Title: Fecal metabolites of Swiss Webster mice colonized with a five-member defined gut bacterial community

Germ-free male Swiss Webster mice were colonized with a mixture of five human gut bacteria (Bacteroides thetaiotaomicron, Collinsella aerofaciens, Eubacterium rectale, Parabacteroides distasonis and Edwardsiella tarda) and sampled four weeks later. Their feces were analyzed by reversed-phase LC-MS in negative ion mode against a library of authentic standards.

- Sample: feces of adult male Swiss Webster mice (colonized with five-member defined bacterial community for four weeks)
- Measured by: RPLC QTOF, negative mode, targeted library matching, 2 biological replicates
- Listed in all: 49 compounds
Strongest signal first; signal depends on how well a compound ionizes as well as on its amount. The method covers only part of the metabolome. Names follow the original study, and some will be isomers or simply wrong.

Rank,Metabolite
1,Palmitic acid
2,Pentadecanoic acid
3,Leucine or Norleucine
4,Glutamic acid
5,Taurocholic acid
6,Arabinose
7,Methyl beta-galactoside
8,Methylmalonic acid or Succinic acid
9,Phenylalanine
10,Gulonic acid gamma-lactone
11,Allo-isoleucine or Isoleucine
12,Norvaline
13,Aspartic acid
14,Proline
15,N-Acetylmethionine
16,Lactic acid
17,Alanine or Sarcosine
18,4-Aminobutyric acid
19,Hydroxyglutaric acid or Citramalic acid
20,Tauroursodeoxycholic acid
21,Pyroglutamic acid
22,Galactaric acid or Saccharic acid
23,CAR 12:0
24,"1,6-Anhydroglucose"
25,Glutamine
26,Hydroxyphenyllactic acid
27,Methionine
28,Serine
29,Allothreonine or Homoserine
30,Indolelactic acid
31,Taurine
32,Histidine
33,Fumaric acid or Maleic acid
34,Isethionic acid
35,N-Acetylglutamic acid
36,Methylmaleic acid or Itaconic acid
37,6-Hydroxynicotinic acid
38,N-Acetylalanine
39,Malonic acid
40,Glyceric acid
41,4-Hydroxyphenylacetic acid or Mandelic acid
42,Ferulic acid
43,4-Ethyloctanoic acid
44,Nicotinic acid or Picolinic acid
45,Homovanillic acid sulfate
46,Syringic acid
47,4-Methylvaleric acid
48,3-Hydroxyisovaleric acid
49,"2,6-Dihydroxybenzoic acid"

Fatty acids and amino acids dominate, and a peak matching methylmalonic or succinic acid, a typical Bacteroides fermentation product, is among the more intense signals. Taurine-conjugated bile acids such as taurocholic acid are detected.